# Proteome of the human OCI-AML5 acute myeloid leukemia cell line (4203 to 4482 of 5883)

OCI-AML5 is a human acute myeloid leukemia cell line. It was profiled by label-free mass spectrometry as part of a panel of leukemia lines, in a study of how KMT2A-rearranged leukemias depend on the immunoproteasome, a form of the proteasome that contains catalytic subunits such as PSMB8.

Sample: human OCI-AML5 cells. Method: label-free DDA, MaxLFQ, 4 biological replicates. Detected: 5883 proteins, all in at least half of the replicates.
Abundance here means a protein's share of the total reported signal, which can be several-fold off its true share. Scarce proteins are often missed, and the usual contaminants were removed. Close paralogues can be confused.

rank,symbol,name,share (ppm),detected in
4203,BLOC1S5,Biogenesis of lysosome-related organelles complex 1 subunit 5,13,4/4
4204,DHRS7,Dehydrogenase/reductase SDR family member 7,13,4/4
4205,NCEH1,Neutral cholesterol ester hydrolase 1,13,4/4
4206,CLGN,Calmegin,13,4/4
4207,PNPLA6,Patatin-like phospholipase domain-containing protein 6,13,4/4
4208,SLMAP,Sarcolemmal membrane-associated protein,13,4/4
4209,ITPK1,Inositol-tetrakisphosphate 1-kinase,13,4/4
4210,PRMT7,Protein arginine N-methyltransferase 7,13,4/4
4211,OBI1,ORC ubiquitin ligase 1,13,4/4
4212,PMS2,Mismatch repair endonuclease PMS2,13,4/4
4213,PHC2,Polyhomeotic-like protein 2,13,4/4
4214,ARL2,ADP-ribosylation factor-like protein 2,13,4/4
4215,FBXL6,F-box/LRR-repeat protein 6,13,4/4
4216,FBXO4,F-box only protein 4,13,4/4
4217,GABARAP,Gamma-aminobutyric acid receptor-associated protein,13,4/4
4218,MED28,Mediator of RNA polymerase II transcription subunit 28,13,4/4
4219,RFK,Riboflavin kinase,13,3/4
4220,SLC4A2,Anion exchange protein 2,13,4/4
4221,OSBPL9,Oxysterol-binding protein-related protein 9,13,4/4
4222,RRAGA/RRAGB,Ras-related GTP-binding protein A,13,4/4
4223,SNIP1,Smad nuclear-interacting protein 1,13,4/4
4224,TRIO,Triple functional domain protein,13,4/4
4225,UBE2R2,Ubiquitin-conjugating enzyme E2 R2,13,4/4
4226,GLE1,mRNA export factor GLE1,13,4/4
4227,JAGN1,Protein jagunal homolog 1,13,4/4
4228,UBR1,E3 ubiquitin-protein ligase UBR1,13,4/4
4229,ASDURF,ASNSD1 upstream open reading frame protein,13,4/4
4230,EEF1A2,Elongation factor 1-alpha 2,13,3/4
4231,YEATS4,YEATS domain-containing protein 4,13,4/4
4232,PEX3,Peroxisomal biogenesis factor 3,13,4/4
4233,NFRKB,Nuclear factor related to kappa-B-binding protein,13,4/4
4234,PPP1R3G,Protein phosphatase 1 regulatory subunit 3G,13,4/4
4235,RHOF,Rho-related GTP-binding protein RhoF,13,4/4
4236,SETD7,Histone-lysine N-methyltransferase SETD7,13,4/4
4237,XPNPEP3,Xaa-Pro aminopeptidase 3,13,4/4
4238,VPS37A,Vacuolar protein sorting-associated protein 37A,13,4/4
4239,FYTTD1,UAP56-interacting factor,13,4/4
4240,WARS2,"Tryptophan--tRNA ligase, mitochondrial",13,4/4
4241,TRIP10,Cdc42-interacting protein 4,13,4/4
4242,MKKS,Alternative protein MKKS,13,4/4
4243,COQ6,"Ubiquinone biosynthesis monooxygenase COQ6, mitochondrial",13,4/4
4244,ARL8A,ADP-ribosylation factor-like protein 8A,13,3/4
4245,ORC5,Origin recognition complex subunit 5,13,4/4
4246,TRAM1,Translocating chain-associated membrane protein 1,13,3/4
4247,H1-0,Histone H1.0,13,4/4
4248,UBE2B,Ubiquitin-conjugating enzyme E2 B,13,4/4
4249,STX16,Syntaxin-16,13,4/4
4250,TJP2,Tight junction protein 2,13,4/4
4251,VPS41,Vacuolar protein sorting-associated protein 41 homolog,13,4/4
4252,NMNAT3,Nicotinamide/nicotinic acid mononucleotide adenylyltransferase 3,13,4/4
4253,MLYCD,"Malonyl-CoA decarboxylase, mitochondrial",13,4/4
4254,COG1,Conserved oligomeric Golgi complex subunit 1,13,4/4
4255,GGPS1,Geranylgeranyl pyrophosphate synthase,13,4/4
4256,APTX,Aprataxin,13,4/4
4257,DNAAF10,Dynein axonemal assembly factor 10,13,4/4
4258,MED8,Mediator of RNA polymerase II transcription subunit 8,13,4/4
4259,ACYP1,Acylphosphatase-1,13,4/4
4260,RSRC2,Arginine/serine-rich coiled-coil protein 2,13,4/4
4261,CUSTOS,Protein CUSTOS,13,4/4
4262,LRRC57,Leucine-rich repeat-containing protein 57,13,4/4
4263,C15orf40,UPF0235 protein C15orf40,13,4/4
4264,TFDP1,Transcription factor Dp-1,13,4/4
4265,LIN7C,Protein lin-7 homolog C,12,4/4
4266,SEPHS2,"Selenide, water dikinase 2",12,4/4
4267,OXSM,"3-oxoacyl-[acyl-carrier-protein] synthase, mitochondrial",12,4/4
4268,CD84,SLAM family member 5,12,4/4
4269,COX6A1,"Cytochrome c oxidase subunit 6A1, mitochondrial",12,4/4
4270,MRGBP,MRG/MORF4L-binding protein,12,4/4
4271,SP3,Transcription factor Sp3,12,4/4
4272,FCHO1,F-BAR domain only protein 1,12,4/4
4273,YJU2,Splicing factor YJU2,12,4/4
4274,RDH10,Retinol dehydrogenase 10,12,4/4
4275,TMEM161A,Transmembrane protein 161A,12,4/4
4276,MXRA7,Matrix-remodeling-associated protein 7,12,4/4
4277,PEX16,Peroxisomal membrane protein PEX16,12,4/4
4278,NAA35,"N-alpha-acetyltransferase 35, NatC auxiliary subunit",12,4/4
4279,PASK,PAS domain-containing serine/threonine-protein kinase,12,4/4
4280,ACOT8,Acyl-coenzyme A thioesterase 8,12,4/4
4281,GEMIN2,Gem-associated protein 2,12,4/4
4282,PCIF1,mRNA (2'-O-methyladenosine-N(6)-)-methyltransferase,12,4/4
4283,ATP2C1,Calcium-transporting ATPase type 2C member 1,12,4/4
4284,GPAA1,GPI-anchor transamidase component GPAA1,12,4/4
4285,VPS8,Vacuolar protein sorting-associated protein 8 homolog,12,4/4
4286,NFATC1,"Nuclear factor of activated T-cells, cytoplasmic 1",12,4/4
4287,CBLL1,E3 ubiquitin-protein ligase Hakai,12,4/4
4288,TSC2,Tuberin,12,4/4
4289,SCRN3,Secernin-3,12,3/4
4290,FIBP,Acidic fibroblast growth factor intracellular-binding protein,12,4/4
4291,IL1RAP,Interleukin-1 receptor accessory protein,12,4/4
4292,HECTD3,E3 ubiquitin-protein ligase HECTD3,12,4/4
4293,TP53,Cellular tumor antigen p53,12,3/4
4294,PIP4K2C,Phosphatidylinositol 5-phosphate 4-kinase type-2 gamma,12,4/4
4295,ELP6,Elongator complex protein 6,12,4/4
4296,DYRK1A,Dual specificity tyrosine-phosphorylation-regulated kinase 1A,12,4/4
4297,TRAPPC13,Trafficking protein particle complex subunit 13,12,4/4
4298,POM121C,Nuclear envelope pore membrane protein POM 121C,12,4/4
4299,UIMC1,BRCA1-A complex subunit RAP80,12,4/4
4300,NID1,Nidogen-1,12,4/4
4301,MTIF2,"Translation initiation factor IF-2, mitochondrial",12,4/4
4302,PLIN2,Perilipin-2,12,4/4
4303,ARNT,Aryl hydrocarbon receptor nuclear translocator,12,4/4
4304,NME3,Nucleoside diphosphate kinase 3,12,4/4
4305,EIF4EBP2,Eukaryotic translation initiation factor 4E-binding protein 2,12,4/4
4306,ARID4B,AT-rich interactive domain-containing protein 4B,12,4/4
4307,RGS14,Regulator of G-protein signaling 14,12,4/4
4308,ZNF574,Zinc finger protein 574,12,4/4
4309,UNK,RING finger protein unkempt homolog,12,4/4
4310,LAMTOR4,Ragulator complex protein LAMTOR4,12,3/4
4311,HDAC3,Histone deacetylase 3,12,4/4
4312,STRIP1,Striatin-interacting protein 1,12,3/4
4313,C1orf50,Uncharacterized protein C1orf50,12,3/4
4314,MGAT1,"Alpha-1,3-mannosyl-glycoprotein 2-beta-N-acetylglucosaminyltransferase",12,4/4
4315,STAM2,Signal transducing adapter molecule 2,12,4/4
4316,CNNM4,Metal transporter CNNM4,12,3/4
4317,BORCS6,BLOC-1-related complex subunit 6,12,4/4
4318,TAF9,Transcription initiation factor TFIID subunit 9,12,4/4
4319,WDR48,WD repeat-containing protein 48,12,4/4
4320,RIDA,2-iminobutanoate/2-iminopropanoate deaminase,12,4/4
4321,POGLUT1,Protein O-glucosyltransferase 1,12,4/4
4322,ATAD3B,ATPase family AAA domain-containing protein 3B,12,4/4
4323,CDC34,Ubiquitin-conjugating enzyme E2 R1,12,4/4
4324,PNISR,Arginine/serine-rich protein PNISR,12,4/4
4325,PRKCI,Protein kinase C iota type,12,4/4
4326,ERGIC1,Endoplasmic reticulum-Golgi intermediate compartment protein 1,12,4/4
4327,NISCH,Nischarin,12,4/4
4328,AVL9,Late secretory pathway protein AVL9 homolog,12,4/4
4329,LIG4,DNA ligase 4,12,4/4
4330,TAF5,Transcription initiation factor TFIID subunit 5,12,4/4
4331,TUT1,Speckle targeted PIP5K1A-regulated poly(A) polymerase,12,4/4
4332,FAM20B,Glycosaminoglycan xylosylkinase,12,4/4
4333,SELENOH,Selenoprotein H,12,4/4
4334,RPUSD4,"Pseudouridylate synthase RPUSD4, mitochondrial",12,4/4
4335,URM1,Ubiquitin-related modifier 1,12,4/4
4336,MBD4,Methyl-CpG-binding domain protein 4,12,4/4
4337,SMYD2,N-lysine methyltransferase SMYD2,12,4/4
4338,CYRIA,CYFIP-related Rac1 interactor A,12,4/4
4339,R3HDM1,R3H domain-containing protein 1,12,4/4
4340,GEMIN6,Gem-associated protein 6,12,4/4
4341,PHF8,Histone lysine demethylase PHF8,12,3/4
4342,ECSIT,"Evolutionarily conserved signaling intermediate in Toll pathway, mitochondrial",12,4/4
4343,AP1S2,AP-1 complex subunit sigma-2,12,4/4
4344,SACS,Sacsin,12,4/4
4345,DDA1,DET1- and DDB1-associated protein 1,12,4/4
4346,POP7,Ribonuclease P protein subunit p20,12,4/4
4347,APOL2,Apolipoprotein L2,12,4/4
4348,EP300,Histone acetyltransferase p300,12,4/4
4349,ROMO1,Reactive oxygen species modulator 1,12,4/4
4350,ZWINT,Outer kinetochore KNL1 complex subunit ZWINT,12,4/4
4351,CAMKK2,Calcium/calmodulin-dependent protein kinase kinase 2,12,4/4
4352,SAP30,Histone deacetylase complex subunit SAP30,12,4/4
4353,MRS2,"Magnesium transporter MRS2 homolog, mitochondrial",12,4/4
4354,HDAC6,Protein deacetylase HDAC6,12,4/4
4355,GSTZ1,Maleylacetoacetate isomerase,12,4/4
4356,CFAP298,Cilia- and flagella-associated protein 298,12,3/4
4357,ERCC4,DNA repair endonuclease XPF,12,4/4
4358,KIF16B,Kinesin-like protein KIF16B,12,4/4
4359,SIL1,Nucleotide exchange factor SIL1,12,4/4
4360,TGFB1,Transforming growth factor beta-1 proprotein,12,4/4
4361,TRMT11,tRNA (guanine(10)-N(2))-methyltransferase TRMT11,12,3/4
4362,POGLUT3,Protein O-glucosyltransferase 3,12,4/4
4363,FASTKD1,"FAST kinase domain-containing protein 1, mitochondrial",12,4/4
4364,DCP2,m7GpppN-mRNA hydrolase,12,4/4
4365,USP13,Ubiquitin carboxyl-terminal hydrolase 13,12,4/4
4366,RINT1,RAD50-interacting protein 1,12,4/4
4367,CLYBL,"Citramalyl-CoA lyase, mitochondrial",12,4/4
4368,MRPL32,Large ribosomal subunit protein bL32m,12,4/4
4369,TAF7,Transcription initiation factor TFIID subunit 7,12,4/4
4370,SGPL1,Sphingosine-1-phosphate lyase 1,12,4/4
4371,MZT2A,Mitotic-spindle organizing protein 2A,12,4/4
4372,PIK3R2,Phosphatidylinositol 3-kinase regulatory subunit beta,12,4/4
4373,CYTH1,Cytohesin-1,12,4/4
4374,CCDC97,Coiled-coil domain-containing protein 97,12,4/4
4375,TGS1,Trimethylguanosine synthase,12,4/4
4376,PATZ1,"POZ-, AT hook-, and zinc finger-containing protein 1",12,4/4
4377,SCAF1,"Splicing factor, arginine/serine-rich 19",12,4/4
4378,PTEN,"Phosphatidylinositol 3,4,5-trisphosphate 3-phosphatase and dual-specificity protein phosphatase PTEN",11,4/4
4379,HAUS7,HAUS augmin-like complex subunit 7,11,2/4
4380,HEMGN,Hemogen,11,2/4
4381,APOE,Apolipoprotein E,11,4/4
4382,MBP,Myelin basic protein,11,4/4
4383,GNA11,Guanine nucleotide-binding protein subunit alpha-11,11,3/4
4384,TMEM205,Transmembrane protein 205,11,4/4
4385,FDX1,"Adrenodoxin, mitochondrial",11,4/4
4386,PACS1,Phosphofurin acidic cluster sorting protein 1,11,4/4
4387,CMC1,COX assembly mitochondrial protein homolog,11,4/4
4388,BCL11A,BCL11 transcription factor A,11,4/4
4389,UNG,Uracil-DNA glycosylase,11,4/4
4390,PPP1R11,E3 ubiquitin-protein ligase PPP1R11,11,4/4
4391,ECI2,Enoyl-CoA delta isomerase 2,11,4/4
4392,CRYL1,Lambda-crystallin homolog,11,4/4
4393,CHI3L1,Chitinase-3-like protein 1,11,4/4
4394,BAG4,BAG family molecular chaperone regulator 4,11,3/4
4395,FOXJ3,Forkhead box protein J3,11,4/4
4396,UBAC2,Ubiquitin-associated domain-containing protein 2,11,4/4
4397,POLR3D,DNA-directed RNA polymerase III subunit RPC4,11,4/4
4398,DPP8,Dipeptidyl peptidase 8,11,4/4
4399,NSMCE3,Non-structural maintenance of chromosomes element 3 homolog,11,4/4
4400,RAB3D,Ras-related protein Rab-3D,11,4/4
4401,GMFB,Glia maturation factor beta,11,4/4
4402,PRXL2A,Peroxiredoxin-like 2A,11,4/4
4403,ABCA3,Phospholipid-transporting ATPase ABCA3,11,4/4
4404,GOLGA7,Golgin subfamily A member 7,11,4/4
4405,CD55,Complement decay-accelerating factor,11,4/4
4406,FAAH,Fatty-acid amide hydrolase 1,11,4/4
4407,WDR89,WD repeat-containing protein 89,11,4/4
4408,TLE5,TLE family member 5,11,4/4
4409,CCDC88B,Coiled-coil domain-containing protein 88B,11,4/4
4410,CARD19,Caspase recruitment domain-containing protein 19,11,4/4
4411,MIER1,Mesoderm induction early response protein 1,11,4/4
4412,DCP1B,mRNA-decapping enzyme 1B,11,4/4
4413,GON7,EKC/KEOPS complex subunit GON7,11,4/4
4414,PIP4K2B,Phosphatidylinositol 5-phosphate 4-kinase type-2 beta,11,4/4
4415,TRAPPC4,Trafficking protein particle complex subunit 4,11,4/4
4416,STRN3,Striatin-3,11,4/4
4417,CIAO2A,Cytosolic iron-sulfur assembly component 2A,11,4/4
4418,RSBN1,Lysine-specific demethylase 9,11,4/4
4419,PALM,Paralemmin-1,11,4/4
4420,KDM3A,Lysine-specific demethylase 3A,11,4/4
4421,ORC1,Origin recognition complex subunit 1,11,4/4
4422,PHF10,PHD finger protein 10,11,4/4
4423,ABHD11,sn-1-specific diacylglycerol lipase ABHD11,11,4/4
4424,KBTBD8,Kelch repeat and BTB domain-containing protein 8,11,4/4
4425,SLC5A6,Sodium-dependent multivitamin transporter,11,4/4
4426,YRDC,Threonylcarbamoyl-AMP synthase,11,4/4
4427,SPECC1L,Cytospin-A,11,3/4
4428,CDYL,Chromodomain Y-like protein,11,4/4
4429,POLR2L,"DNA-directed RNA polymerases I, II, and III subunit RPABC5",11,4/4
4430,MIEN1,Migration and invasion enhancer 1,11,4/4
4431,SKA1,SKA complex subunit 1,11,4/4
4432,MIOS,GATOR2 complex protein MIOS,11,4/4
4433,SORBS3,Vinexin,11,4/4
4434,THTPA,Thiamine-triphosphatase,11,2/4
4435,FGFR1OP2,FGFR1 oncogene partner 2,11,4/4
4436,IVNS1ABP,Influenza virus NS1A-binding protein,11,3/4
4437,MRTFA,Myocardin-related transcription factor A,11,4/4
4438,PARP10,Protein mono-ADP-ribosyltransferase PARP10,11,4/4
4439,CDKN2C,Cyclin-dependent kinase 4 inhibitor C,11,4/4
4440,CST3,Cystatin-C,11,4/4
4441,NCOA2,Nuclear receptor coactivator 2,11,4/4
4442,CPM,Carboxypeptidase M,11,4/4
4443,MED4,Mediator of RNA polymerase II transcription subunit 4,11,4/4
4444,SENP5,Sentrin-specific protease 5,11,2/4
4445,NDUFA11,NADH dehydrogenase [ubiquinone] 1 alpha subcomplex subunit 11,11,4/4
4446,MITD1,MIT domain-containing protein 1,11,4/4
4447,CTU1,Cytoplasmic tRNA 2-thiolation protein 1,11,4/4
4448,PPP1R27,Protein phosphatase 1 regulatory subunit 27,11,4/4
4449,STX17,Syntaxin-17,11,4/4
4450,QSOX2,Sulfhydryl oxidase 2,11,4/4
4451,PDK1,"[Pyruvate dehydrogenase (acetyl-transferring)] kinase isozyme 1, mitochondrial",11,4/4
4452,LPP,Lipoma-preferred partner,11,4/4
4453,IFNGR1,Interferon gamma receptor 1,11,4/4
4454,ERCC1,DNA excision repair protein ERCC-1,11,4/4
4455,EIF4ENIF1,Eukaryotic translation initiation factor 4E transporter,11,4/4
4456,BOLA3,BolA-like protein 3,11,4/4
4457,RAMAC,RNA guanine-N7 methyltransferase activating subunit,11,4/4
4458,RPUSD3,Mitochondrial mRNA pseudouridine synthase RPUSD3,11,4/4
4459,C2orf49,Ashwin,11,4/4
4460,ANKRD35,Ankyrin repeat domain-containing protein 35,11,2/4
4461,HPS3,BLOC-2 complex member HPS3,11,4/4
4462,CRK,Adapter molecule crk,11,4/4
4463,USP22,Ubiquitin carboxyl-terminal hydrolase 22,11,4/4
4464,BLOC1S3,Biogenesis of lysosome-related organelles complex 1 subunit 3,11,4/4
4465,DYNLT1,Dynein light chain Tctex-type 1,11,4/4
4466,C5orf22,UPF0489 protein C5orf22,11,4/4
4467,MRPL21,Large ribosomal subunit protein bL21m,11,3/4
4468,DNAJC1,DnaJ homolog subfamily C member 1,11,4/4
4469,CNOT7,CCR4-NOT transcription complex subunit 7,11,4/4
4470,PIK3CB,"Phosphatidylinositol 4,5-bisphosphate 3-kinase catalytic subunit beta isoform",11,4/4
4471,CHCHD6,MICOS complex subunit MIC25,11,4/4
4472,FAM76B,Protein FAM76B,11,4/4
4473,UBAC1,Ubiquitin-associated domain-containing protein 1,11,4/4
4474,VAMP4,Vesicle-associated membrane protein 4,11,4/4
4475,PLA2G15,Lysosomal phospholipase A and acyltransferase,11,4/4
4476,ATPAF2,ATP synthase mitochondrial F1 complex assembly factor 2,11,4/4
4477,ANKZF1,tRNA endonuclease ANKZF1,11,4/4
4478,FCF1,rRNA-processing protein FCF1 homolog,11,4/4
4479,NKTR,NK-tumor recognition protein,11,4/4
4480,MECR,"Enoyl-[acyl-carrier-protein] reductase, mitochondrial",11,4/4
4481,HMG20B,SWI/SNF-related matrix-associated actin-dependent regulator of chromatin subfamily E member 1-related,11,4/4
4482,PHF2,Lysine-specific demethylase PHF2,11,4/4